## Saccharomyces cerevisiae Axial budding pattern protein 2 (AXL2)

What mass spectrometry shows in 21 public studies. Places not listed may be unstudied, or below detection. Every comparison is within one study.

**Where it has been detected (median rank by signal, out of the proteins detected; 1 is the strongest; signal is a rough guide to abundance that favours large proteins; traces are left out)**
- cultured cells: rank 2400 of 3900 (12 studies, middle half 2300 to 2600)

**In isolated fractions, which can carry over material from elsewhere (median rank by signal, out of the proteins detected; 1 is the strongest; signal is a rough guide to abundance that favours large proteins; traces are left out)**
- cultured cells, ER membranes, Rtn1 immunoisolation: rank 590 of 2300 (1 study)

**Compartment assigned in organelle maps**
- plasma membrane: yeast cells

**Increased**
- wild-type Saccharomyces cerevisiae cells grown in SCD medium; tunicamycin (4 h) vs untreated: 5.9x (n=4)
- wild-type Saccharomyces cerevisiae cells grown in SCD medium; tunicamycin (2 h) vs untreated: 2.3x (n=4)
- wild-type Saccharomyces cerevisiae cells grown in SCD medium; tunicamycin (4 h) vs untreated, in rpn4 deletion cells: 5.4x (n=4)
- Saccharomyces cerevisiae cells; 2 h recovery vs YPE growth, wild type: 2.5x (n=3)
- whole-cell homogenate of Saccharomyces cerevisiae (strain SSY122) cells grown in SCD medium; 8 mM DTT (2 h) vs untreated: 9.9x (n=3)
- whole-cell homogenate of Saccharomyces cerevisiae (strain SSY122) cells grown in SCD medium; 2 ug/ml tunicamycin (3 h) vs untreated: 12x (n=3)

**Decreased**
- Saccharomyces cerevisiae BY4741 cells; 2 h glycerol at 37°C vs glucose, wild type: 2.1x (n=4)

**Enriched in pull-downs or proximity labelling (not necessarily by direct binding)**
- streptavidin pull-downs of desthiobiotin-labeled proteins from Saccharomyces cerevisiae cells; DestniID-Odc1 proximity labeling vs empty-vector control: quantified only in DestniID-Odc1 (n=3)

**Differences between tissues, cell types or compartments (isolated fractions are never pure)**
- Saccharomyces cerevisiae cells expressing Elo3 bait grown in SCD complete medium; Elo3-isolated ER membranes vs whole cell lysate: 7.6x higher (n=3)
- Saccharomyces cerevisiae cells expressing Rtn1 bait grown in SCD complete medium; Rtn1-isolated ER membranes vs whole cell lysate: 10x higher (n=3)

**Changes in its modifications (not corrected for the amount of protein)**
- S605 phosphorylation (P38928): W303 Saccharomyces cerevisiae cells synchronized in G1 with alpha factor and released; nocodazole mitotic arrest (90 min) vs early S-phase (30 min) after release from G1: 1.9x lower (n=3)
- S605 phosphorylation (P38928): Saccharomyces cerevisiae wild-type cells grown in synthetic dextrose complete medium; nitrogen starvation vs exponential growth, wild type: 4.9x lower (n=6)
- S612 phosphorylation (P38928): Saccharomyces cerevisiae wild-type cells grown in synthetic dextrose complete medium; nitrogen starvation vs exponential growth, wild type: 2.1x lower (n=6)
- S642 phosphorylation (P38928): Saccharomyces cerevisiae wild-type cells grown in synthetic dextrose complete medium; nitrogen starvation vs exponential growth, wild type: 1.6x lower (n=6)
- S653 phosphorylation (P38928): Saccharomyces cerevisiae BY4741 cells; starvation vs exponential growth: quantified only in Exponential (n=2)
- S676 phosphorylation (P38928): Saccharomyces cerevisiae cells grown in synthetic dextrose complete medium; rim15 deletion vs wild type, both treated with rapamycin for 1 h: 2.3x higher (n=3)
- S730 phosphorylation (P38928): W303 Saccharomyces cerevisiae cells synchronized in G1 with alpha factor and released; nocodazole mitotic arrest (90 min) vs early S-phase (30 min) after release from G1: 1.5x lower (n=3)
- S730 phosphorylation (P38928): Saccharomyces cerevisiae cells grown in SD medium; heat shock vs exponential growth, both untreated: 6.3x lower (n=3)
- S730 phosphorylation (P38928): Saccharomyces cerevisiae wild-type cells grown in synthetic dextrose complete medium; nitrogen starvation vs exponential growth, wild type: 1.9x lower (n=6)
- S734 phosphorylation (P38928): Saccharomyces cerevisiae cells grown in synthetic dextrose complete medium; rapamycin for 1 h vs untreated, in npr1 deletion cells: 2x lower (n=3)
- S734 phosphorylation (P38928): Saccharomyces cerevisiae wild-type cells grown in synthetic dextrose complete medium; nitrogen starvation vs exponential growth, wild type: 2.8x lower (n=6)
- S754 phosphorylation (P38928): Saccharomyces cerevisiae BY4741 cells; starvation vs exponential growth: quantified only in Exponential (n=2)
- S805 phosphorylation (P38928): Saccharomyces cerevisiae cells grown in synthetic dextrose complete medium; rim15 deletion vs wild type, both treated with rapamycin for 1 h: 2x higher (n=3)
- T669 phosphorylation (P38928): Saccharomyces cerevisiae wild-type cells grown in synthetic dextrose complete medium; nitrogen starvation vs exponential growth, wild type: 2.9x lower (n=6)
- T732 phosphorylation (P38928): Saccharomyces cerevisiae cells grown in SD medium; PKA inhibitor vs untreated, in exponential growth: 3.4x higher (n=3)
- T732 phosphorylation (P38928): Saccharomyces cerevisiae wild-type cells grown in synthetic dextrose complete medium; nitrogen starvation vs exponential growth, wild type: 1.6x higher (n=6)